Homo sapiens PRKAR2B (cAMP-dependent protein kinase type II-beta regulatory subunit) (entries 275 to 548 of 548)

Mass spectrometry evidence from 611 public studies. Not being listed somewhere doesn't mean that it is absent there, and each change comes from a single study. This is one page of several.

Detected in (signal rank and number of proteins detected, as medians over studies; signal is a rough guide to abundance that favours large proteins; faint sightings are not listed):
* retinal pigment epithelium	rank 3400 of 7100 (1 study)
* LX-2 cells	rank 3400 of 7300 (2 studies, 3300 to 3600)
* rectal cancer	rank 2500 of 4000 (1 study)
* MRC-5 cells	rank 3100 of 5900 (1 study)
* embryonic stem cells	rank 3400 of 7200 (5 studies, 2000 to 4200)
* OCI-AML2 cells	rank 3000 of 5200 (2 studies, 2700 to 3200)
* Flp-In T-REx 293 cells	rank 3700 of 8300 (1 study)
* iPSC-derived cardiomyocyte differentiation culture	rank 2700 of 4400 (1 study)
* imBMEP-A cells	rank 2400 of 3500 (1 study)
* liver	rank 3100 of 5600 (5 studies, 1800 to 3700)
* prostate cancer organoids	rank 3500 of 7100 (1 study)
* peripheral blood leukemia cells	rank 3100 of 5600 (2 studies, 2900 to 3400)
* HCT116 cells	rank 3500 of 6900 (8 studies, middle half 3000 to 4200)
* H460 cells	rank 3400 of 6500 (1 study)
* nasal mucosa	rank 2700 of 4000 (1 study)
* NALM-6 cells	rank 3800 of 8100 (1 study)
* HEK293T cells	rank 3600 of 7000 (23 studies, middle half 2800 to 4100)
* BT-549 cells	rank 3400 of 6100 (2 studies, 2700 to 4000)
* pluripotent stem cells	rank 3200 of 5600 (1 study)
* THP-1 cells (Homo sapiens with Semliki Forest virus)	rank 3000 of 4900 (1 study)
* OVCAR-8 cells	rank 3400 of 6000 (1 study)
* SKOV3-IP1 cells	rank 3400 of 6300 (1 study)
* lung tumor	rank 3300 of 5900 (2 studies, 2600 to 4100)
* SK-MEL-147 cells	rank 3900 of 8000 (1 study)
* skin tumor	rank 3500 of 6500 (1 study)
* H9 embryonic stem cells	rank 2900 of 4600 (1 study)
* U2OS cells	rank 3800 of 7500 (8 studies, middle half 3400 to 4200)
* Jurkat cells	rank 3800 of 7500 (5 studies, 2400 to 5100)
* iPSC-derived astrocytes (Homo sapiens with JC polyomavirus)	rank 3800 of 7600 (1 study)
* Mono-Mac-6 cells	rank 3400 of 6000 (1 study)
* blastocyst	rank 3400 of 5800 (1 study)
* MM6 cells	rank 3500 of 5900 (1 study)
* MCF-7 cells	rank 4000 of 7800 (9 studies, middle half 3300 to 4800)
* ovarian tumor	rank 3900 of 7300 (3 studies, 3100 to 4700)
* NCI-H2030 cells	rank 4000 of 7900 (1 study)
* MRC-5 cells (Homo sapiens with Simian adenovirus Y25 with Severe acute respiratory syndrome coronavirus 2)	rank 3500 of 5900 (1 study)
* A375R cells	rank 3400 of 5600 (1 study)
* MOLM-13 cells	rank 4000 of 7600 (2 studies, 3800 to 4100)
* dental pulp stem cells	rank 3000 of 4400 (1 study)
* peripheral blood AML blasts	rank 3400 of 5500 (1 study)
* leukemic stem/progenitor cells	rank 4200 of 7800 (1 study)
* CaOV3 cells	rank 3300 of 5000 (1 study)
* A549 cells	rank 4400 of 8600 (4 studies, 1200 to 4800)
* HT-1080 cells	rank 4400 of 8500 (2 studies, 3400 to 5300)
* lymphoma cell lines	rank 4600 of 9100 (1 study)
* U1 cells (Homo sapiens with Human immunodeficiency virus 1)	rank 3800 of 6400 (1 study)
* HAP1 cells	rank 4200 of 7600 (5 studies, 3600 to 5500)
* skin fibroblasts	rank 3900 of 6500 (2 studies, 2600 to 5100)
* MM.1S cells	rank 4000 of 6800 (5 studies, 660 to 4700)
* stem cell-derived cerebral organoids	rank 3600 of 5600 (1 study)
* A549 cells (Homo sapiens with Influenza A virus)	rank 4500 of 8800 (2 studies, 4300 to 4700)
* SK-MEL-2 cells	rank 3900 of 6600 (1 study)
* 22Rv1 cells	rank 3800 of 6300 (4 studies, 3600 to 4600)
* HMy2.C1R cells	rank 4300 of 7700 (1 study)
* CD34+ hematopoietic stem/progenitor cells	rank 4100 of 7000 (1 study)
* ML-2 cells	rank 3700 of 5800 (1 study)
* THP-1 cells	rank 3900 of 6200 (4 studies, 3100 to 4000)
* cervical squamous cell carcinoma cells	rank 3900 of 6300 (1 study)
* iPSC-derived midbrain progenitor cells	rank 4100 of 6700 (1 study)
* PNT1A cells	rank 3600 of 5300 (1 study)
* metastatic pancreatic ductal adenocarcinoma tumor	rank 4200 of 7000 (1 study)
* hESC-derived organoids	rank 4300 of 7200 (1 study)
* Ewing sarcoma xenograft tumors (Homo sapiens with Mus musculus)	rank 3800 of 5600 (1 study)
* EOL-1 cells	rank 3900 of 5900 (1 study)
* pleura	rank 3800 of 5500 (1 study)
* NCI-H929 cells	rank 4700 of 8500 (1 study)
* MelJuSo cells	rank 4200 of 6700 (1 study)
* ARPE-19 cells	rank 4700 of 8300 (1 study)
* PC-3 cells	rank 4400 of 7000 (2 studies, 3500 to 5200)
* PL-21 cells	rank 4000 of 5700 (1 study)
* cholangiocytes	rank 4600 of 7500 (1 study)
* glioma stem cells	rank 4900 of 8500 (2 studies, 3600 to 6100)
* KG-1 cells	rank 4100 of 6000 (1 study)
* GAMG cells	rank 4400 of 6600 (1 study)
* T-ALL cells	rank 4600 of 7500 (1 study)
* tumor	rank 4200 of 6200 (1 study)
* 2-cell embryo	rank 4200 of 6100 (1 study)
* IMR-90 cells	rank 4700 of 7500 (1 study)
* lentoid bodies	rank 5100 of 8700 (1 study)
* 1321N1 cells	rank 5700 of 11000 (1 study)
* sperm	rank 4500 of 6800 (2 studies, 3200 to 5900)
* JJN-3 cells	rank 5100 of 8400 (1 study)
* HMC3 cells	rank 5100 of 8200 (1 study)
* KM12C cells	rank 4700 of 6800 (1 study)
* organotypic epidermis	rank 4700 of 6700 (1 study)
* SaOS-2 cells	rank 4800 of 7000 (1 study)
* WM239A cells	rank 4900 of 7100 (1 study)
* LM2 cells	rank 5000 of 7400 (1 study)
* A-498 cells	rank 5000 of 7400 (1 study)
* MCF7 and T47D cells	rank 5100 of 7400 (1 study)
* urothelial cells	rank 5200 of 7500 (1 study)
* LS180 cells	rank 6500 of 11000 (1 study)
* Merkel cell carcinoma xenograft tumor (Homo sapiens with Mus musculus)	rank 6500 of 11000 (1 study)

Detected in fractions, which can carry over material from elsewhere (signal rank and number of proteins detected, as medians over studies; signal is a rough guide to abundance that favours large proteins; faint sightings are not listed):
* breast adipose tissue, extracellular vesicles	rank 78 of 2300 (1 study)
* AMO-1 cells, cell surface	rank 120 of 3400 (1 study)
* KE-37 cells, centrosomes	rank 150 of 3000 (1 study)
* fetal cortex cerebroids, soluble ECM fraction	rank 220 of 2800 (1 study)
* cerebral cortex, insoluble fraction	rank 150 of 1200 (1 study)
* angular gyrus, Sarkosyl-soluble fraction	rank 320 of 4000 (1 study)
* frontal cortex, sarkosyl-insoluble fraction	rank 290 of 2100 (1 study)
* fetal cortex cerebroids, cellular CHAPS-soluble fraction	rank 360 of 2700 (1 study)
* cerebral cortex, synaptoneurosomes	rank 510 of 5400 (1 study)
* frontal cortex, extracellular matrix	rank 230 of 900 (1 study)
* appendix, lysosome-enriched fraction	rank 410 of 2100 (1 study)
* neuroblastoma xenograft, plasma membrane	rank 590 of 4400 (1 study)
* retina, extracellular vesicles	rank 320 of 1300 (1 study)
* seminal plasma, extracellular vesicles	rank 430 of 2200 (1 study)
* substantia nigra pars compacta, neuromelanin granules	rank 340 of 1200 (1 study)
* brain, sarkosyl-insoluble fraction	rank 500 of 2500 (1 study)
* fetal cortex cerebroids, insoluble extracellular matrix fraction	rank 510 of 2500 (1 study)
* brain, extracellular vesicles	rank 550 of 2400 (2 studies, 270 to 830)
* iPSC-derived cortical neurons, insoluble fraction	rank 680 of 3200 (1 study)
* white matter, extracellular vesicles	rank 720 of 3500 (1 study)
* angular gyrus, sarkosyl-insoluble fraction	rank 1100 of 7500 (1 study)
* P493-6 cells, membranes	rank 690 of 2700 (1 study)
* iPSC-derived motor neurons, synaptosomes	rank 860 of 3300 (1 study)
* fibroblasts, cytosol (Homo sapiens with Murine respirovirus)	rank 1200 of 5900 (1 study)
* fibroblasts, cytosol	rank 1200 of 6100 (1 study)
* spinal cord, synaptoneurosomes	rank 1200 of 5500 (1 study)
* K562 cells, NP-40-soluble fraction	rank 1300 of 5400 (1 study)
* cerebral cortex, microvessels	rank 1700 of 6100 (1 study)

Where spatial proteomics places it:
* cytosol	NCI-H2009 cells, SGBS adipocytes
* cytoplasm	MRC-5 cells, fibroblasts
* plasma membrane	THP-1 cells

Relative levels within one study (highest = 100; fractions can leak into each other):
* thyroid cancer cells 100, bone cancer cell lines 86, prostate cancer cell lines 80, pleura cancer cell lines 66, down to upper aerodigestive tract cancer cell lines 21
* HCC70 cells 100, LCC2 cells 57, HCC1937 cells 55, MCF7 cells 46, down to BT-549 cells 37
* SUM149PT cells 100, HCC1419 cells 53, BT-20 cells 47, HCC1143 cells 38, down to CAL-51 cells 19
* HCC2157 cells 100, HCC1599 cells 96, MDA-MB-468 cells 65, MDA-MB-453 cells 43, down to MDA-MB-231 cells 36
* cortical neurons 100, neural progenitor cells 3, induced pluripotent stem cells 1
* induced pluripotent stem cells 100, HT-29 cells 15, RKO cells 10
* embryonic stem cells 100, embryoid bodies 87, foreskin fibroblasts 53
* UT-7 cells 100, OCI-AML3 cells 61, HEL92.1.7 cells 56, SET-2 cells 44, down to MV4-11 cells 7
* A375 cells 100, SK-MEL-3 cells 73, G-361 cells 51, SH-4 cells 34, down to RPMI-7951 cells 13
* MN-60 cells 100, Kasumi-2 cells 47, COG-LL-355h cells 43, MHH-CALL-2 cells 41, down to 697 cells 7
* TT cells 100
* subplate 100, spinal cord 94, cerebellar cortex 69, cerebellar white matter 69, down to medial ganglionic eminence 20
* HUVEC 100, induced pluripotent stem cells 34, iPSC-derived endothelial cells 25
* adipocytes 100, white adipose tissue 57, stromal vascular fraction 7
* HEK293T cells 100, U2OS cells 84, RPE1 cells 79, HCT116 cells 50
* K562 cells 100, SK-MEL-2 cells 47, SK-MEL-147 cells 24, Jurkat cells 24, down to LPS141 cells 8
* K562 cells 100, LNCaP cells 41, GAMG cells 17, Jurkat cells 10, down to A549 cells 1
* JHOC-5 cells 100, IGROV1 cells 77, ES-2 cells 38, OVSAHO cells 34, down to CaOV3 cells 19
* K562 cells 100, MOLM-16 cells 71, NOMO-1 cells 16

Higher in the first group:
* 22Rv1 prostate cancer cells vs benign RWPE-1 cells, both in MEM, in human 22Rv1 prostate cancer cells vs human RWPE-1 benign prostate epithelial cells: quantified only in 22Rv1 (n=3)
* day 70 vs day 0 of differentiation, in human cerebral organoids derived from stem cells: 1.4x (n=4)
* day 120 vs day 0 of differentiation, in human cerebral organoids derived from stem cells: 1.6x (n=4)
* doxycycline-induced EWSR1-FLI1 knockdown vs untreated, in human CHLA-10 Ewing sarcoma cells with doxycycline-inducible EWSR1-FLI1 shRNA: 2.2x (n=3)
* neurons vs neural progenitor cells, in cortical neurons differentiated from human induced pluripotent stem cells vs neural progenitor cells differentiated from human induced pluripotent stem cells: 26x (n=6)
* cortical organoids (IDMA medium) vs undifferentiated iPSCs, in 10-week cortical organoids differentiated from human induced pluripotent stem cells vs human induced pluripotent stem cells (UCLiOO017-A-1 line): 46x (n=3)
* cortical organoids (BrainPhys medium) vs undifferentiated iPSCs, in 10-week cortical organoids differentiated from human induced pluripotent stem cells vs human induced pluripotent stem cells (UCLiOO017-A-1 line): 14x (n=3)
* FBL knockdown vs scrambled control, 96 h, in cultured human cells: 1.4x (n=3)
* conversion into adipocyte-like cells vs non-converted fibroblasts, in normal human dermal fibroblasts cultured in vitro: 31x (n=6)
* 14 days of differentiation (PBS) vs undifferentiated, in human neural stem cells differentiated in culture for 14 days vs human neural stem cells in culture: 3.7x (n=3)
* rosiglitazone vs solvent control, in adipocytes differentiated in culture from stromal vascular fraction cells of human subcutaneous adipose tissue: 12x (n=7)
* 5 µM FRB56 vs untreated, in patient-derived GNS166 glioma stem cells cultured as adherent neural stem cell cultures: 1.6x (n=4)
* E326K GCase overexpression vs empty vector, in human Flp-In T-REx HEK293 cells inducibly expressing V5-FLAG-tagged GCase or empty vector: 1.4x (n=2)
* 14 days on 2D polystyrene vs day 0, in CD34-positive hematopoietic stem cells from mobilized peripheral blood of healthy donors, expanded in vitro: 2.2x (n=4)
* 14 days on 3D PDMS scaffolds vs day 0, in CD34-positive hematopoietic stem cells from mobilized peripheral blood of healthy donors, expanded in vitro: 2.5x (n=4)
* Ngn2-induced neurons (18 days) vs hiPSCs, in human hiPSC-derived Ngn2-induced neurons vs human hiPSCs: 9.4x (n=2)
* day 1 vs day 0 of neuronal differentiation, in H9 human embryonic stem cells differentiating into induced neurons by NGN2 induction: 1.6x (n=2)
* day 2 vs day 0 of neuronal differentiation, in H9 human embryonic stem cells differentiating into induced neurons by NGN2 induction: 1.7x (n=2)
* day 4 vs day 0 of neuronal differentiation, in H9 human embryonic stem cells differentiating into induced neurons by NGN2 induction: 2.1x (n=2)
* day 6 vs day 0 of neuronal differentiation, in H9 human embryonic stem cells differentiating into induced neurons by NGN2 induction: 2.6x (n=2); this study has 2 more such comparisons
* 9 days of differentiation vs undifferentiated iPSCs, in human iPSC-derived NGN2-induced glial-free excitatory neurons (igNeurons) differentiated from iPSCs: 5.3x (n=3)
* day 15 vs day 9 of differentiation, in human iPSC-derived NGN2-induced glial-free excitatory neurons (igNeurons) differentiated from iPSCs: 2.1x (n=3)
* day 40 neurons vs undifferentiated iPSCs, in human iPSC-derived NGN2-induced glial-free excitatory neurons (igNeurons) differentiated from iPSCs: 12x (n=3)
* day 7 of neuronal induction vs undifferentiated iPSCs, in human iPSC-derived cells carrying doxycycline-inducible NGN2, cultured feeder-free: 3.9x (n=3)
* day 14 of neuronal induction vs undifferentiated iPSCs, in human iPSC-derived cells carrying doxycycline-inducible NGN2, cultured feeder-free: 6.7x (n=3)
* iPSC 201B7 vs parental dermal fibroblasts, in human induced pluripotent stem cells 201B7 vs human dermal fibroblasts HDF1388 in culture: 6.1x (n=3)
* day 60 vs day 5 of maturation, wild type, in human iPSC-derived cardiomyocytes: 7.1x (n=3)
* day 60 vs day 5 of maturation, cTnC D65A mutant, in human iPSC-derived cardiomyocytes: 5.1x (n=3)
* day 7 of neuronal differentiation vs undifferentiated iPSCs, in human KOLF2.1J iPSCs differentiated into neurons in culture: 1.8x (n=5)
* day 10 of neuronal differentiation vs undifferentiated iPSCs, in human KOLF2.1J iPSCs differentiated into neurons in culture: 4.1x (n=5)
* day 14 of neuronal differentiation vs undifferentiated iPSCs, in human KOLF2.1J iPSCs differentiated into neurons in culture: 6.6x (n=5)
* day 21 of neuronal differentiation vs undifferentiated iPSCs, in human KOLF2.1J iPSCs differentiated into neurons in culture: 10x (n=5)
* day 28 of neuronal differentiation vs undifferentiated iPSCs, in human KOLF2.1J iPSCs differentiated into neurons in culture: 13x (n=5)
* erdafitinib-resistant vs parental, in human JMSU1 bladder cancer cells: 1.6x (n=3)
* day 34 vs day 22 of differentiation, in kidney organoids differentiated from human induced pluripotent stem cells: 2x (n=3)
* hepatocellular carcinoma vs intrahepatic cholangiocarcinoma on normal liver, in fresh-frozen tumour tissue from patients with liver or bile duct cancers: 1.8x (n=6)
* LNCaP prostate cancer cells vs benign RWPE-1 cells, both in MEM, in human LNCaP prostate cancer cells vs human RWPE-1 benign prostate epithelial cells: quantified only in LNCaP (n=3)
* long-term estrogen-deprived (LTED) cells in their own estrogen-free medium vs parental cells in normal medium, in human MCF7 breast cancer cells: 2x (n=3)
* long-term estrogen deprivation vs parental regular medium, in human MCF7 breast cancer cells: 2.3x (n=3)
* cisplatin-resistant vs cisplatin-sensitive, in human MDA-MB-231 triple-negative breast cancer cells: 1.6x (n=3)
* cisplatin-resistant vs cisplatin-sensitive, in human MDA-MB-231 triple-negative breast cancer cells: 2.2x (n=3)
* DNMT3L knockout vs wild type, in chromatin-enriched fraction of human H9 naive pluripotent stem cells: 2x (n=3)
* neural progenitor cells vs pluripotent stem cells, in neural progenitor cells differentiated from human induced pluripotent stem cells vs human induced pluripotent stem cells: 4.1x (n=6)
* 3D neurosphere culture vs 2D monolayer culture, in iPSC-derived neural stem cells from human donors: 1.4x (n=5)
* day 21 neural stem cells vs day 0 iPSCs, in 3D neural stem cell spheroids derived from human SBAD2 iPSCs by neural induction vs human SBAD2 induced pluripotent stem cells: 1.9x (n=5)
* day 8 vs day 0 of neuronal induction, 2D culture, in human ReNcell neural stem cells differentiated into neurons: 1.4x (n=2)
* day 18 vs day 0 of neuronal induction, 2D culture, in human ReNcell neural stem cells differentiated into neurons: 1.4x (n=2)
* rosiglitazone vs DMSO (4 days), in in vitro differentiated human SGBS adipocytes: 2.1x (n=4)
* 10 µM TBBPA vs DMSO (4 days), in in vitro differentiated human SGBS adipocytes: 1.6x (n=4)
* 10 µM TBBPS vs DMSO (4 days), in in vitro differentiated human SGBS adipocytes: 1.6x (n=4)
* rosiglitazone vs DMSO (8 days), in in vitro differentiated human SGBS adipocytes: 2.7x (n=3)
* 10 µM TCBPS vs DMSO (8 days), in in vitro differentiated human SGBS adipocytes: 1.7x (n=4)
* retinoic acid (7 days) vs vehicle, in human SH-SY5Y neuroblastoma cells: 2.1x (n=3)
* differentiated vs undifferentiated, wild type, in human SH-SY5Y neuroblastoma cells: 1.9x (n=3)
* doxycycline-induced EWSR1-FLI1 knockdown vs untreated, in human SK-ES-1 Ewing sarcoma cells with doxycycline-inducible EWSR1-FLI1 shRNA: 1.9x (n=3)
* 2 days after wounding vs 1 day after wounding, in full-thickness skin biopsies from leg wounds of healthy older adults: 1.4x (n=14)
* day 90 vs day 60, in intact dorsal forebrain-enriched telencephalic organoids grown from human H9 embryonic stem cells: 1.8x (n=3)
* Semliki Forest virus infection vs mock, in human THP-1 cells: 1.5x (n=4)
* TBXT-inhibiting DARPin D4 vs control DARPin E3_5, both with non-targeting sgRNA, in human UM-Chor1 chordoma cells expressing Cas9: 2x (n=3)
* TBXT-inhibiting DARPin D4 vs control DARPin E3_5, both with IGFBP3 knockout, in human UM-Chor1 chordoma cells expressing Cas9: 1.6x (n=3)

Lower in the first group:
* CR-1-31-B (10 nM, 36 h) vs DMSO, in human A375 melanoma cells: 1.7x (n=4)
* term vs second trimester gestation, in extracellular vesicles isolated from human amniotic fluid: 1.7x (n=6)
* triple-negative breast tumor vs matched adjacent non-tumor tissue, in surgically resected breast tissue from patients with triple-negative breast cancer: 4.6x (n=9)
* schizophrenia patient-derived vs healthy control-derived, in cerebral organoids (35-40 days in vitro) differentiated from human induced pluripotent stem cells: 1.5x (n=8)
* colon tumour vs non-tumour mucosa, in extracellular vesicles isolated from the interstitium of human colon tissue: 2.7x (n=10)
* primary colorectal cancer tumour vs normal colon tissue, in formalin-fixed paraffin-embedded tissue from colorectal cancer patients: 2.6x (n=16)
* colorectal cancer tumor vs adjacent normal tissue, in colon tissue from colorectal cancer patients: 2.4x (n=45)
* colorectal adenocarcinoma vs matched benign colonic mucosa, in colorectal adenocarcinoma tissue of colorectal cancer patients vs colonic mucosa of colorectal cancer patients: 2.9x (n=15)
* neoplastic parenchyma vs histologically healthy acinar parenchyma, in microdissected parenchymal regions of pancreas from pancreatic ductal adenocarcinoma patients: 3.1x (n=9)
* cerebral amyloid angiopathy vs non-demented controls (Braak 0-3), in frontal cortex tissue homogenates from human donors: 1.9x (n=5)
* TM9SF2 knockdown vs non-targeting shRNA control, in human H460 lung cancer cells: 1.6x (n=3)
* HCMV infection (72 h) vs mock, in ZAP knockout cells, in human HFF-1 foreskin fibroblasts: 2x (n=4)
* PHD2 and GSTP1 double knockout vs control, in human HT29 colorectal cancer cells: 1.7x (n=3)
* day 7 vs day 0 of differentiation, in human imBMEP-A immortalized bone marrow erythroid progenitor cells: 7.3x (n=8)
* induced hepatocytes vs iPSCs, both control, in induced hepatocytes differentiated from human iPSCs in culture vs human induced pluripotent stem cells: 5.7x (n=5)
* day 17 of differentiation vs day 0, in human induced pluripotent stem cells differentiated into keratinocytes in culture: 5x (n=5)
* day 4 of differentiation vs day 0 iPSCs, in human Ff-I01 iPSCs differentiated into hepatocyte-like cells in 2D culture: 2.8x (n=2)
* day 7 of differentiation vs day 0 iPSCs, in human Ff-I01 iPSCs differentiated into hepatocyte-like cells in 2D culture: 2.4x (n=3)
* day 9 of differentiation vs day 0 iPSCs, in human Ff-I01 iPSCs differentiated into hepatocyte-like cells in 2D culture: 2.3x (n=3)
* day 11 of differentiation vs day 0 iPSCs, in human Ff-I01 iPSCs differentiated into hepatocyte-like cells in 2D culture: 2.9x (n=3); this study has 3 more such comparisons
* liver metastasis vs normal adjacent colon mucosa, in liver tissue of patients with metastatic colorectal cancer vs colon tissue of patients with metastatic colorectal cancer: 5.6x (n=4)
* lung tumor vs normal tumor-adjacent tissue, in lung tissue of non-small cell lung cancer patients: 2.1x (n=25)
* palbociclib (7 days) vs DMSO, in serum-containing medium, in human MDA-MB-231 breast cancer cells: 1.4x (n=2)
* palbociclib (7 days) vs DMSO, serum-free medium for the last 24 h, in human MDA-MB-231 breast cancer cells: 1.6x (n=3)
* CD44 siRNA knockdown vs control, in human MDA-MB-468 breast cancer cells: 1.3x (n=3)
* day 120 vs day 40 in hSYN1::dTomato+ neurons, in hSYN1::dTomato-positive cells FACS-sorted from telencephalic organoids grown from human H9 dual reporter stem cells: 1.8x (n=3)
* acinar cell carcinoma vs normal, in formalin-fixed paraffin-embedded pancreas tissue from people: 2.3x (n=9)
* day 59 duct-like organoids vs day 13 pancreatic progenitors, in pancreatic cells differentiated in vitro from human embryonic stem cell line HUES8: 2.3x (n=3)
* prostate cancer (all five grades pooled) vs benign prostatic hyperplasia, in prostate tissue from men after radical prostatectomy: 1.9x (n=5)
* ZNF217 knockout vs wild type, in human RC-K8 lymphoma cell clones: 3x (n=4)
* reconditioning with whole blood vs decellularized, in tissue-engineered human veins: 1.4x (n=15)

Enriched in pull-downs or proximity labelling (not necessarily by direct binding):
* wild-type PKA C alpha pull-down vs negative control, in anti-FLAG pull-downs from human HEK293 cells: quantified only in PKA Ca WT (n=2)
* CDK5RAP2 pull-down vs no-antibody control, DMSO-treated, in centrosome-bait immunoprecipitates from iPSC-derived human neural stem cells (day 15): quantified only in CDK5RAP2 DMSO (n=4)
* CDK5RAP2 pull-down vs no-antibody control, both nocodazole-treated, in centrosome-bait immunoprecipitates from iPSC-derived human neural stem cells (day 15): quantified only in CDK5RAP2 nocodazole (n=4)
* FLAG-Tau V337M pull-down vs no-tag control, in anti-FLAG pull-downs from human iPSC-derived neurons: 2.1x (n=8)
* CDK5RAP2 pull-down vs no-antibody control, in centrosome-bait immunoprecipitates from iPSC-derived human neurons (day 40): quantified only in CDK5RAP2 (n=4)
* probe XO44 (2 µM, 1 h) vs DMSO, in probe-labelled proteins enriched by NeutrAvidin pull-down from human Jurkat cells: 5.5x (n=3)
* 3D spheres enriched for cancer stem cells vs adherent 2D culture, in primary high-grade serous ovarian cancer cells derived from patient ascites and cultured ex vivo: 1.8x (n=10)
* APEX2-ULK1-K46I vs APEX2 alone, both tethered to mitochondria, in APEX2 proximity-labelling streptavidin pull-downs from human U2OS Flp-In T-REx cells expressing mitochondria-anchored FRB-FIS1: 2.9x (n=3)

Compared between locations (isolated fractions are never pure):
* primary adipocytes vs stromal vascular fraction, in Homo sapiens: 13x higher (n=7)
* artery vs adjacent parenchyma, non-demented control, in Homo sapiens: 2x lower (n=4)
* isolated cerebral vessels vs bulk cortical tissue, in cortical brain tissue of healthy adult humans: 3.3x lower (n=4)
* cortical plate vs ventricular zone, in microdissected layers of human developing neocortex: 6x higher (n=4, technical repeats)
* fibroblasts vs iPSCs, in Homo sapiens: 1.3x lower (n=3)
* foreskin fibroblasts vs HS980 embryonic stem cells, in Homo sapiens: 1.9x lower (n=3)
* immortalized HCMEC/D3 cells vs primary HBMVEC, in Homo sapiens: 5.7x lower (n=3)
* HT-29 cells vs iPSCs, in Homo sapiens: 6.6x lower (n=3)
* HUVECs vs iPSCs, in Homo sapiens: 2.9x higher (n=3)
* blood vessels vs alveoli, in laser-microdissected formalin-fixed paraffin-embedded lung sections from people with idiopathic pulmonary fibrosis: 3.1x higher (n=3)
* hSYN1::dTomato+ neurons vs SOX2::EGFP+ progenitors at day 40, in Homo sapiens: 3.4x higher (n=3)
* hSYN1::dTomato+ neurons vs SOX2::EGFP+ progenitors at day 60, in Homo sapiens: 2.3x higher (n=3)
* hSYN1::dTomato+ neurons vs SOX2::EGFP+ progenitors at day 90, in Homo sapiens: 1.8x higher (n=3)
* hSYN1::dTomato+ neurons vs SOX2::EGFP+ progenitors at day 120, in Homo sapiens: 1.5x higher (n=3)
* RKO cells vs iPSCs, in Homo sapiens: 10x lower (n=3)
* subacromial bursa vs supraspinatus tendon, in Homo sapiens: 3.7x higher (n=7)
* visceral vs subcutaneous adipose tissue, in Homo sapiens: 2.3x higher (n=32)
* whole adipose tissue vs stromal vascular fraction, in Homo sapiens: 7.7x higher (n=7)
* white matter vs cortex in control brain, in laser-microdissected formalin-fixed post-mortem human brain tissue: 3x lower (n=3)

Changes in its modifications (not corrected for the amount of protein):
* S114 phosphorylation (P31323): USP7 inhibitor (4 h) vs untreated, in human retinal pigment epithelial cells: 1.4x lower (n=2)
* S114 phosphorylation (P31323): okadaic acid vs untreated, in human retinal pigment epithelial cells: 1.3x lower (n=3)
* S114 phosphorylation (P31323): 2 µM rosiglitazone vs solvent control, in differentiated human SGBS adipocytes at day 12: 8.3x higher (n=4)
* S114 phosphorylation (P31323): differentiated adipocytes (solvent) vs preadipocytes, in differentiated human SGBS adipocytes at day 12 vs human SGBS preadipocytes: quantified only in solvent (n=4)
* S83 and/or S85 phosphorylation (P31323): overnight delay vs direct processing, both snap-frozen, in mononuclear cells from acute myeloid leukemia patient blood, snap-frozen: 7.7x lower (n=2)
* S83 and/or S85 phosphorylation (P31323): kinase-dead DYRK1A(K188R)-SFB vs wild-type DYRK1A-SFB overexpression, in human RPE-1 retinal pigment epithelial cells: 1.6x lower (n=4)
* S83 and/or S85 phosphorylation (P31323): 2 µM rosiglitazone vs solvent control, in differentiated human SGBS adipocytes at day 12: 11x higher (n=4)
* S83 and/or S85 phosphorylation (P31323): differentiated adipocytes (solvent) vs preadipocytes, in differentiated human SGBS adipocytes at day 12 vs human SGBS preadipocytes: quantified only in solvent (n=4)
* T69 phosphorylation (P31323): 30 min anti-IgM stimulation vs unstimulated, both with DMSO solvent, in human BL-2 Burkitt lymphoma cells: 2.3x lower (n=2)
* T69 phosphorylation (P31323): USP7 inhibitor (4 h) vs untreated, in human retinal pigment epithelial cells: 1.8x higher (n=2)
* T69 phosphorylation (P31323): DYRK1B-SFB overexpression (doxycycline, 36 h) vs DYRK1B control line, in human RPE1 epithelial cells: 1.4x lower (n=2)
* T69 phosphorylation (P31323): kinase-dead DYRK1A(K188R)-SFB vs wild-type DYRK1A-SFB overexpression, in human RPE-1 retinal pigment epithelial cells: 1.4x higher (n=4)
* Y202 phosphotyrosine (P31323): CRP-XL (10 µg/ml, 5 min) vs resting, in washed blood platelets from healthy adult volunteers: 2.1x lower (n=5)